Equus caballus NDUFAB1 – Acyl carrier protein

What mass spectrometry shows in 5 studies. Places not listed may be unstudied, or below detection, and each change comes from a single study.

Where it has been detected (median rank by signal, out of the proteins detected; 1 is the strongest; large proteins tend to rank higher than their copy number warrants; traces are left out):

left ventricle; #350 of 3600 (2 studies, 200 to 500)
right atrium; #560 of 3900 (2 studies, 300 to 820)
left atrium; #570 of 3100 (3 studies, 290 to 820)
right ventricle; #740 of 4600 (1 study)
superficial digital flexor tendon; #1700 of 4600 (1 study)
deep digital flexor tendon; #1600 of 3900 (1 study)
articular cartilage; #1400 of 3000 (1 study)
common digital extensor tendon; #1800 of 3800 (1 study)